Title: Candida albicans orf19.7917 (mRNA stability protein)

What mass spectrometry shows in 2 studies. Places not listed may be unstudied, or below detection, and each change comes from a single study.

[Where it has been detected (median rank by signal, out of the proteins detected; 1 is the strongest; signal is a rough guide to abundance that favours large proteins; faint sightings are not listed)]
- cultured cells [no. 1100 of 3300 (1 study)]
- bone marrow-derived macrophages (Mus musculus with Candida albicans) [no. 5700 of 9300 (1 study)]

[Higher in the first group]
- Candida albicans SC5314 cells | Lee medium vs YNB minimal medium | 2.6x (n=4)